Fth1 Ferritin heavy chain, Rattus norvegicus

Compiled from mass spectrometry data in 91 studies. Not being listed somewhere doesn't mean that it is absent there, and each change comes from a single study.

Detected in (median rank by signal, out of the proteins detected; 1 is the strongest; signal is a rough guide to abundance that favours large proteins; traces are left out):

NR8383 cells	rank 46 of 3700 (2 studies, 35 to 58)
NR8383 macrophages	rank 52 of 1300 (1 study)
testis	rank 270 of 3000 (4 studies, 160 to 600)
spleen	rank 280 of 2600 (1 study)
spinal cord	rank 520 of 5500 (4 studies, 150 to 680)
periodontal ligament	rank 180 of 600 (1 study)
cerebral cortex	rank 530 of 3900 (1 study)
trigeminal ganglion	rank 630 of 4800 (1 study)
skin	rank 260 of 780 (1 study)
heart	rank 430 of 2100 (11 studies, middle half 310 to 730)
C6 cells	rank 350 of 1300 (1 study)
muscle	rank 370 of 1400 (1 study)
submandibular gland	rank 680 of 4700 (1 study)
kidney	rank 630 of 4000 (4 studies, 220 to 1600)
liver	rank 540 of 2800 (13 studies, middle half 300 to 890)
spermatids	rank 670 of 4200 (1 study)
heart left ventricle	rank 600 of 3000 (4 studies, 290 to 2100)
PC12 cells	rank 690 of 3900 (1 study)
oligodendrocyte precursor cells	rank 660 of 3400 (1 study)
skeletal muscle	rank 670 of 3400 (1 study)
frontal cortex	rank 890 of 5800 (2 studies, 570 to 1200)
bronchoalveolar lavage fluid	rank 260 of 470 (1 study)
INS-1 cells	rank 850 of 5000 (1 study)
INS-1 832/13 cells	rank 680 of 3200 (1 study)
brain	rank 670 of 3000 (8 studies, middle half 260 to 1000)
cochlea	rank 550 of 2000 (1 study)
bone marrow mesenchymal stromal cells	rank 1100 of 7300 (1 study)
medial amygdala	rank 860 of 4500 (1 study)
spermatocytes	rank 890 of 4300 (1 study)
cerebrospinal fluid	rank 300 of 480 (1 study)
nucleus accumbens	rank 1100 of 5900 (2 studies)
lung	rank 1100 of 5100 (3 studies, 680 to 2300)
ovary	rank 770 of 2400 (1 study)
atrial cardiomyocytes	rank 1100 of 4400 (1 study)
ependymal cells	rank 590 of 1100 (1 study)
left ventricle	rank 1400 of 5400 (1 study)
cardiomyocytes	rank 1300 of 4000 (3 studies, 960 to 3000)
right atrium	rank 1600 of 5700 (1 study)
right ventricle	rank 1500 of 5300 (1 study)
cortical neurons	rank 1500 of 4700 (1 study)
lateral septum	rank 1300 of 3800 (1 study)
left atrium	rank 1700 of 5600 (1 study)
astrocytes	rank 1400 of 3700 (1 study)
cardiac fibroblasts	rank 1200 of 2800 (1 study)
medial prefrontal cortex	rank 1800 of 4500 (1 study)
hippocampus	rank 1900 of 4400 (8 studies, middle half 990 to 3100)
Sertoli cells	rank 2000 of 4400 (1 study)
neurointermediate lobe of pituitary	rank 2600 of 7400 (2 studies, 2200 to 3000)
primitive heart tube	rank 2600 of 7100 (1 study)
thymus	rank 2400 of 3800 (1 study)
heart primordium	rank 3400 of 7200 (1 study)
cerebellar white matter	rank 3300 of 4900 (1 study)
INS-1E cells	rank 4900 of 10000 (1 study)
cultured neuronal cells	rank 4000 of 6300 (1 study)

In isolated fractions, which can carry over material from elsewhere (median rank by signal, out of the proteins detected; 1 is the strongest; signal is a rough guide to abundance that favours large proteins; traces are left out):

brain, synaptic vesicles	rank 75 of 3200 (1 study)
C6 cells, extracellular vesicles	rank 29 of 140 (1 study)
spermatids, manchette	rank 170 of 1700 (1 study)
liver, microsomes	rank 590 of 5400 (1 study)
frontal cortex, synaptosomes	rank 1500 of 6700 (1 study)
L6 myoblasts, membranes	rank 1500 of 6200 (1 study)

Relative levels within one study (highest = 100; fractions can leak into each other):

spleen 100, liver 83, testis 78, heart 55, down to kidney 8
testis 100, kidney 26, skeletal muscle 25, lung 25
microvascular fragment spheroids 100, tumor cell spheroids 20, angiotumoroids 20

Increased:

lung tissue of rats | 24 h after oleic acid vs before treatment | 2.5-fold (n=3)
rat RCS chondrosarcoma cells | Torin1 vs untreated, wild type | 2.6-fold (n=4)

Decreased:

angiotumoroids of primary rat breast tumor cells co-cultured with adipose-derived microvascular fragments in low-attachment culture vs spheroids of rat adipose-derived microvascular fragments grown in low-attachment culture | angiotumoroid (tumor cells plus microvascular fragments) vs microvascular fragment spheroid | 4.9-fold (n=4)
colonic epithelial cells isolated from male Wistar Munich rats | bile acid diet (1% w/w, 10 days) vs control diet | 1.7-fold (n=5)
hearts of young Sprague-Dawley rats, males and females pooled | doxorubicin vs saline | 2.1-fold (n=6)
membrane-enriched fraction of rat L6 myoblast cell line differentiated into myotubes | 1 day of differentiation vs undifferentiated myoblasts | 1.6-fold (n=3)
membrane-enriched fraction of rat L6 myoblast cell line differentiated into myotubes | 3 days of differentiation vs undifferentiated myoblasts | 1.8-fold (n=3)
membrane-enriched fraction of rat L6 myoblast cell line differentiated into myotubes | 7-day myotubes vs undifferentiated myoblasts | 2.2-fold (n=3)
liver of adult female Wistar rats | pregnancy (day 18 of gestation) vs non-pregnant | 1.5-fold (n=7)
neonatal rat ventricular myocytes in culture | Tbx18 transduction vs GFP transduction | 1.9-fold (n=5)

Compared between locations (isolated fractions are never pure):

Rattus norvegicus | brain vs liver | 2.1-fold lower (n=3)
Rattus norvegicus | cardiac fibroblasts vs cardiomyocytes | 1.7-fold lower (n=3)
Rattus norvegicus INS-1E cells | cytoplasm vs total lysate | 1.5-fold lower (n=3)
Rattus norvegicus | kidney vs liver | 2.5-fold lower (n=3)
Rattus norvegicus | liver vs brain | 3.1-fold higher (n=8, technical repeats)
Rattus norvegicus | skeletal muscle vs liver, both fresh frozen | 5.3-fold lower (n=4)
Rattus norvegicus | skeletal muscle vs heart | 2.7-fold lower (n=8, technical repeats)
Rattus norvegicus | testis vs liver, both fresh frozen | 2.1-fold lower (n=4)
Rattus norvegicus | testis vs kidney | 4.1-fold higher (n=4)
Rattus norvegicus | testis vs liver | 1.6-fold higher (n=3)